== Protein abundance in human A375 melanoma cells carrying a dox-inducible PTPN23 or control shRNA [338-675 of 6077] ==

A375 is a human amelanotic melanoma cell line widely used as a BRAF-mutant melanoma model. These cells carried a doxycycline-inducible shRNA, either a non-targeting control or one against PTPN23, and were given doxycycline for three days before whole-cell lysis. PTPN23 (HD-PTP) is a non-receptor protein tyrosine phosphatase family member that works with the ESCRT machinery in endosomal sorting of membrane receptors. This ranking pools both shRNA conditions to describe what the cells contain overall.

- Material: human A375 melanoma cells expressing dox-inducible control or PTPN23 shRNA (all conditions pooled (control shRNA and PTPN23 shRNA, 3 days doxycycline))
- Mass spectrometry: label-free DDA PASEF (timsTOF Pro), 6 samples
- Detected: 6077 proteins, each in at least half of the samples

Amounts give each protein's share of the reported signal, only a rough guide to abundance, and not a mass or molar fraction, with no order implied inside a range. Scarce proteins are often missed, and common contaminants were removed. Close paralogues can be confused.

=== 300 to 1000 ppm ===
- ABCE1 ATP-binding cassette sub-family E member 1
- ACADVL Very long-chain specific acyl-CoA dehydrogenase, mitochondrial
- ACTBL2 Beta-actin-like protein 2
- ACTR3 Actin-related protein 3
- ADAM15 Disintegrin and metalloproteinase domain-containing protein 15
- AHCYL1 S-adenosylhomocysteine hydrolase-like protein 1
- AHSA1 Activator of 90 kDa heat shock protein ATPase homolog 1
- AK2 Adenylate kinase 2, mitochondrial
- AKR1B1 Aldo-keto reductase family 1 member B1
- ALDH18A1 Delta-1-pyrroline-5-carboxylate synthase
- ALDH9A1 4-trimethylaminobutyraldehyde dehydrogenase
- ANP32B Acidic leucine-rich nuclear phosphoprotein 32 family member B
- ARCN1 Coatomer subunit delta
- ARF4 ADP-ribosylation factor 4
- ARHGDIA Rho GDP-dissociation inhibitor 1
- ARHGEF2 Rho guanine nucleotide exchange factor 2
- ARPC2 Actin-related protein 2/3 complex subunit 2
- ATAD3A ATPase family AAA domain-containing protein 3A
- ATIC Bifunctional purine biosynthesis protein ATIC
- ATP6V1A V-type proton ATPase catalytic subunit A
- BCAP31 B-cell receptor-associated protein 31
- BRIX1 Ribosome biogenesis protein BRX1 homolog
- BUB3 Mitotic checkpoint protein BUB3
- BZW2 eIF5-mimic protein 1
- CALM1 Calmodulin-1
- CAPN2 Calpain-2 catalytic subunit
- CAPRIN1 Caprin-1
- CAPZA1 F-actin-capping protein subunit alpha-1
- CAPZB F-actin-capping protein subunit beta
- CAVIN1 Caveolae-associated protein 1
- CBX3 Chromobox protein homolog 3
- CD44 CD44 antigen
- CDC5L Cell division cycle 5-like protein
- CDK1 Cyclin-dependent kinase 1
- CHD4 Chromodomain-helicase-DNA-binding protein 4
- CKAP4 Cytoskeleton-associated protein 4
- CKAP5 Cytoskeleton-associated protein 5
- CLUH Clustered mitochondria protein homolog
- CNN3 Calponin-3
- CNP 2',3'-cyclic-nucleotide 3'-phosphodiesterase
- COMT Catechol O-methyltransferase
- COPB1 Coatomer subunit beta
- COPB2 Coatomer subunit beta'
- COPG1 Coatomer subunit gamma-1
- COX4I1 Cytochrome c oxidase subunit 4 isoform 1, mitochondrial
- CPNE3 Copine-3
- CSDE1 Cold shock domain-containing protein E1
- CSNK2A1 Casein kinase II subunit alpha
- CSTB Cystatin-B
- CTTN Src substrate cortactin
- CYCS Cytochrome c
- DDOST Dolichyl-diphosphooligosaccharide--protein glycosyltransferase 48 kDa subunit
- DDX1 ATP-dependent RNA helicase DDX1
- DDX19A ATP-dependent RNA helicase DDX19A
- DDX47 Probable ATP-dependent RNA helicase DDX47
- DHX30 ATP-dependent RNA helicase DHX30
- DIS3 Exosome complex exonuclease RRP44
- DKC1 H/ACA ribonucleoprotein complex subunit DKC1
- DNAJA1 DnaJ homolog subfamily A member 1
- DNAJC7 DnaJ homolog subfamily C member 7
- DNM1L Dynamin-1-like protein
- DNM2 Dynamin-2
- DNMT1 DNA (cytosine-5)-methyltransferase 1
- DPYSL2 Dihydropyrimidinase-related protein 2
- DUT Deoxyuridine 5'-triphosphate nucleotidohydrolase, mitochondrial
- EBNA1BP2 Probable rRNA-processing protein EBP2
- ECPAS Proteasome adapter and scaffold protein ECM29
- ECT2 Protein ECT2
- EEA1 Early endosome antigen 1
- EIF2B3 Translation initiation factor eIF2B subunit gamma
- EIF2S3 Eukaryotic translation initiation factor 2 subunit 3
- EIF3D Eukaryotic translation initiation factor 3 subunit D
- EIF3F Eukaryotic translation initiation factor 3 subunit F
- EIF3G Eukaryotic translation initiation factor 3 subunit G
- EIF3H Eukaryotic translation initiation factor 3 subunit H
- EIF3M Eukaryotic translation initiation factor 3 subunit M
- EIF4A3 Eukaryotic initiation factor 4A-III
- EIF4H Eukaryotic translation initiation factor 4H
- EIF5B Eukaryotic translation initiation factor 5B
- EIF6 Eukaryotic translation initiation factor 6
- ELAVL1 ELAV-like protein 1
- EPHA2 Ephrin type-A receptor 2
- ESYT1 Extended synaptotagmin-1
- EZR Ezrin
- FEN1 Flap endonuclease 1
- FKBP10 Peptidyl-prolyl cis-trans isomerase FKBP10
- FTSJ3 pre-rRNA 2'-O-ribose RNA methyltransferase FTSJ3
- FUBP1 Far upstream element-binding protein 1
- FUBP3 Far upstream element-binding protein 3
- G6PD Glucose-6-phosphate 1-dehydrogenase
- GAPVD1 GTPase-activating protein and VPS9 domain-containing protein 1
- GCN1 Stalled ribosome sensor GCN1
- GLG1 Golgi apparatus protein 1
- GLRX3 Glutaredoxin-3
- GLUD1 Glutamate dehydrogenase 1, mitochondrial
- GNAS Guanine nucleotide-binding protein G(s) subunit alpha isoforms XLas
- GNB2 Guanine nucleotide-binding protein G(I)/G(S)/G(T) subunit beta-2
- GNL3 Guanine nucleotide-binding protein-like 3
- GOLGB1 Golgin subfamily B member 1
- GSDMD Gasdermin-D
- GSTO1 Glutathione S-transferase omega-1
- GTF2I General transcription factor II-I
- GTPBP4 GTP-binding protein 4
- H1-5 Histone H1.5
- H2AZ2 Histone H2A.V
- H2BC21 Histone H2B type 2-E
- HADHA Trifunctional enzyme subunit alpha, mitochondrial
- HDGF Hepatoma-derived growth factor
- HDLBP Vigilin
- HINT1 Adenosine 5'-monophosphoramidase HINT1
- HK1 Hexokinase-1
- HNRNPA3 Heterogeneous nuclear ribonucleoprotein A3
- HNRNPAB Heterogeneous nuclear ribonucleoprotein A/B
- HNRNPDL Heterogeneous nuclear ribonucleoprotein D-like
- HNRNPF Heterogeneous nuclear ribonucleoprotein F
- HNRNPUL2 Heterogeneous nuclear ribonucleoprotein U-like protein 2
- HSPBP1 Hsp70-binding protein 1
- HYOU1 Hypoxia up-regulated protein 1
- IARS2 Isoleucine--tRNA ligase, mitochondrial
- IK Protein Red
- IPO4 Importin-4
- IPO7 Importin-7
- IRS2 Insulin receptor substrate 2
- KARS1 Lysine--tRNA ligase
- KIF5B Kinesin-1 heavy chain
- KPNA2 Importin subunit alpha-1
- LAP3 Cytosol aminopeptidase
- LARS1 Leucine--tRNA ligase, cytoplasmic
- LASP1 LIM and SH3 domain protein 1
- LETM1 Mitochondrial proton/calcium exchanger protein
- LMNB2 Lamin-B2
- LONP1 Lon protease homolog, mitochondrial
- LRSAM1 E3 ubiquitin-protein ligase LRSAM1
- MACF1 Microtubule-actin cross-linking factor 1, isoforms 1/2/3/4/5
- MACROH2A1 Core histone macro-H2A.1
- MAP4 Microtubule-associated protein 4
- MAT2A S-adenosylmethionine synthase isoform type-2
- MCM2 DNA replication licensing factor MCM2
- MCM3 DNA replication licensing factor MCM3
- MCM4 DNA replication licensing factor MCM4
- MCM5 DNA replication licensing factor MCM5
- MCM6 DNA replication licensing factor MCM6
- MCM7 DNA replication licensing factor MCM7
- MDH1 Malate dehydrogenase, cytoplasmic
- MDN1 Midasin
- MID1 E3 ubiquitin-protein ligase Midline-1
- MKI67 Proliferation marker protein Ki-67
- MSH2 DNA mismatch repair protein Msh2
- MSH6 DNA mismatch repair protein Msh6
- MTHFD1 C-1-tetrahydrofolate synthase, cytoplasmic
- MTREX Exosome RNA helicase MTR4
- MYL12B Myosin regulatory light chain 12B
- NAA15 N-alpha-acetyltransferase 15, NatA auxiliary subunit
- NAMPT Nicotinamide phosphoribosyltransferase
- NASP Nuclear autoantigenic sperm protein
- NAT10 RNA cytidine acetyltransferase
- NAXD ATP-dependent (S)-NAD(P)H-hydrate dehydratase
- NCAPD2 Condensin complex subunit 1
- NKRF NF-kappa-B-repressing factor
- NLE1 Notchless protein homolog 1
- NLN Neurolysin, mitochondrial
- NOP2 28S rRNA (cytosine(4447)-C(5))-methyltransferase
- NOP56 Nucleolar protein 56
- NOP58 Nucleolar protein 58
- NPEPPS Puromycin-sensitive aminopeptidase
- NSF Vesicle-fusing ATPase
- NSUN2 RNA cytosine C(5)-methyltransferase NSUN2
- NUP205 Nuclear pore complex protein Nup205
- OAT Ornithine aminotransferase, mitochondrial
- PAFAH1B1 Platelet-activating factor acetylhydrolase IB subunit beta
- PARK7 Parkinson disease protein 7
- PDCD11 Protein RRP5 homolog
- PDHA1 Pyruvate dehydrogenase E1 component subunit alpha, somatic form, mitochondrial
- PDIA4 Protein disulfide-isomerase A4
- PEBP1 Phosphatidylethanolamine-binding protein 1
- PFAS Phosphoribosylformylglycinamidine synthase
- PFKP ATP-dependent 6-phosphofructokinase, platelet type
- PGD 6-phosphogluconate dehydrogenase, decarboxylating
- PHGDH D-3-phosphoglycerate dehydrogenase
- PLAA Phospholipase A-2-activating protein
- PLGRKT Plasminogen receptor (KT)
- PMPCA Mitochondrial-processing peptidase subunit alpha
- PNN Pinin
- POLDIP2 Polymerase delta-interacting protein 2
- PPM1G Protein phosphatase 1G
- PPME1 Protein phosphatase methylesterase 1
- PPP1CA Serine/threonine-protein phosphatase PP1-alpha catalytic subunit
- PRDX3 Thioredoxin-dependent peroxide reductase, mitochondrial
- PRMT1 Protein arginine N-methyltransferase 1
- PSMA1 Proteasome subunit alpha type-1
- PSMA3 Proteasome subunit alpha type-3
- PSMA4 Proteasome subunit alpha type-4
- PSMA5 Proteasome subunit alpha type-5
- PSMA6 Proteasome subunit alpha type-6
- PSMA7 Proteasome subunit alpha type-7
- PSMB2 Proteasome subunit beta type-2
- PSMC1 26S proteasome regulatory subunit 4
- PSMC2 26S proteasome regulatory subunit 7
- PSMC3 26S proteasome regulatory subunit 6A
- PSMC4 26S proteasome regulatory subunit 6B
- PSMC5 26S proteasome regulatory subunit 8
- PSMC6 26S proteasome regulatory subunit 10B
- PSMD1 26S proteasome non-ATPase regulatory subunit 1
- PSMD12 26S proteasome non-ATPase regulatory subunit 12
- PSMD13 26S proteasome non-ATPase regulatory subunit 13
- PSMD3 26S proteasome non-ATPase regulatory subunit 3
- PSMD6 26S proteasome non-ATPase regulatory subunit 6
- PSMD7 26S proteasome non-ATPase regulatory subunit 7
- PSME1 Proteasome activator complex subunit 1
- PSME3 Proteasome activator complex subunit 3
- PSME4 Proteasome activator complex subunit 4
- PTPN1 Tyrosine-protein phosphatase non-receptor type 1
- PUF60 Poly(U)-binding-splicing factor PUF60
- QPCTL Glutaminyl-peptide cyclotransferase-like protein
- RAB11B Ras-related protein Rab-11B
- RAB14 Ras-related protein Rab-14
- RAB5C Ras-related protein Rab-5C
- RAC1 Ras-related C3 botulinum toxin substrate 1
- RAD23B UV excision repair protein RAD23 homolog B
- RANBP1 Ran-specific GTPase-activating protein
- RANGAP1 Ran GTPase-activating protein 1
- RBM14 RNA-binding protein 14
- RBM8A RNA-binding protein 8A
- RCC2 Protein RCC2
- RCN1 Reticulocalbin-1
- RECQL ATP-dependent DNA helicase Q1
- RHOC Rho-related GTP-binding protein RhoC
- RNH1 Ribonuclease inhibitor
- RNPEP Aminopeptidase B
- RO60 RNA-binding protein RO60
- RPL11 Large ribosomal subunit protein uL5
- RPL13A Large ribosomal subunit protein uL13
- RPL28 Large ribosomal subunit protein eL28
- RPL31 Large ribosomal subunit protein eL31
- RPL32 Large ribosomal subunit protein eL32
- RPN2 Dolichyl-diphosphooligosaccharide--protein glycosyltransferase subunit 2
- RPS15 Small ribosomal subunit protein uS19
- RPS17 Small ribosomal subunit protein eS17
- RPS21 Small ribosomal subunit protein eS21
- RPS23 Small ribosomal subunit protein uS12
- RPS27 Small ribosomal subunit protein eS27
- RPS28 Small ribosomal subunit protein eS28
- RPS5 Small ribosomal subunit protein uS7
- RPS6KA3 Ribosomal protein S6 kinase alpha-3
- RRP12 RRP12-like protein
- RSL1D1 Ribosomal L1 domain-containing protein 1
- RTCB RNA-splicing ligase RtcB homolog
- RTN4 Reticulon-4
- S100A10 Protein S100-A10
- SAFB2 Scaffold attachment factor B2
- SEPTIN7 Septin-7
- SEPTIN9 Septin-9
- SF3A1 Splicing factor 3A subunit 1
- SF3A3 Splicing factor 3A subunit 3
- SF3B2 Splicing factor 3B subunit 2
- SLC1A5 Neutral amino acid transporter B(0)
- SLC7A5 Large neutral amino acids transporter small subunit 1
- SMARCA5 SWI/SNF-related matrix-associated actin-dependent regulator of chromatin subfamily A member 5
- SMC1A Structural maintenance of chromosomes protein 1A
- SMC2 Structural maintenance of chromosomes protein 2
- SMC3 Structural maintenance of chromosomes protein 3
- SMC4 Structural maintenance of chromosomes protein 4
- SMS Spermine synthase
- SNRPD3 Small nuclear ribonucleoprotein Sm D3
- SNRPE Small nuclear ribonucleoprotein E
- SNRPG Small nuclear ribonucleoprotein G
- SRM Spermidine synthase
- SRRT Serrate RNA effector molecule homolog
- SRSF1 Serine/arginine-rich splicing factor 1
- SRSF3 Serine/arginine-rich splicing factor 3
- SRSF6 Serine/arginine-rich splicing factor 6
- SRSF7 Serine/arginine-rich splicing factor 7
- SSB Lupus La protein
- SSRP1 FACT complex subunit SSRP1
- ST13 Hsc70-interacting protein
- STAU1 Double-stranded RNA-binding protein Staufen homolog 1
- STRAP Serine-threonine kinase receptor-associated protein
- SUB1 Activated RNA polymerase II transcriptional coactivator p15
- TALDO1 Transaldolase
- TBCA Tubulin-specific chaperone A
- TFRC Transferrin receptor protein 1
- THBS1 Thrombospondin-1
- THRAP3 Thyroid hormone receptor-associated protein 3
- TIAL1 Nucleolysin TIAR
- TMPO Lamina-associated polypeptide 2, isoform alpha
- TNPO1 Transportin-1
- TOP1 DNA topoisomerase 1
- TOP2A DNA topoisomerase 2-alpha
- TRANK1 TPR and ankyrin repeat-containing protein 1
- TRAP1 Heat shock protein 75 kDa, mitochondrial
- TXNDC5 Thioredoxin domain-containing protein 5
- TXNRD1 Thioredoxin reductase 1, cytoplasmic
- U2AF2 Splicing factor U2AF 65 kDa subunit
- UBA2 SUMO-activating enzyme subunit 2
- UBE2N Ubiquitin-conjugating enzyme E2 N
- UBR5 E3 ubiquitin-protein ligase UBR5
- UPF1 Regulator of nonsense transcripts 1
- USP14 Ubiquitin carboxyl-terminal hydrolase 14
- USP7 Ubiquitin carboxyl-terminal hydrolase 7
- UTP20 Small subunit processome component 20 homolog
- VARS1 Valine--tRNA ligase
- VCL Vinculin
- VDAC2 Non-selective voltage-gated ion channel VDAC2
- YARS1 Tyrosine--tRNA ligase, cytoplasmic
- YES1 Tyrosine-protein kinase Yes
- YWHAG 14-3-3 protein gamma

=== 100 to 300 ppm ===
- ACOT7 Cytosolic acyl coenzyme A thioester hydrolase
- ANXA11 Annexin A11
- CCDC6 Coiled-coil domain-containing protein 6
- CDK2 Cyclin-dependent kinase 2
- CHORDC1 Cysteine and histidine-rich domain-containing protein 1
- DHX36 ATP-dependent DNA/RNA helicase DHX36
- EIF5 Eukaryotic translation initiation factor 5
- ETFB Electron transfer flavoprotein subunit beta
- GEMIN5 Gem-associated protein 5
- GLO1 Lactoylglutathione lyase
- GNAI2 Guanine nucleotide-binding protein G(i) subunit alpha-2
- GNE Bifunctional UDP-N-acetylglucosamine 2-epimerase/N-acetylmannosamine kinase
- GSN Gelsolin
- HEATR1 HEAT repeat-containing protein 1
- IDH3A Isocitrate dehydrogenase [NAD] subunit alpha, mitochondrial
- KTN1 Kinectin
- MARS1 Methionine--tRNA ligase, cytoplasmic
- NES Nestin
- NIBAN2 Protein Niban 2
- NUP93 Nuclear pore complex protein Nup93
- OLA1 Obg-like ATPase 1
- PSIP1 PC4 and SFRS1-interacting protein
- RPL21 Large ribosomal subunit protein eL21
- RPL37A Large ribosomal subunit protein eL43
- SMU1 WD40 repeat-containing protein SMU1
- STK10 Serine/threonine-protein kinase 10
- SUPT5H Transcription elongation factor SPT5
- TGM2 Protein-glutamine gamma-glutamyltransferase 2
- UBE2K Ubiquitin-conjugating enzyme E2 K
- UBE2V1 Ubiquitin-conjugating enzyme E2 variant 1
- UQCRC2 Cytochrome b-c1 complex subunit 2, mitochondrial
- VPS35 Vacuolar protein sorting-associated protein 35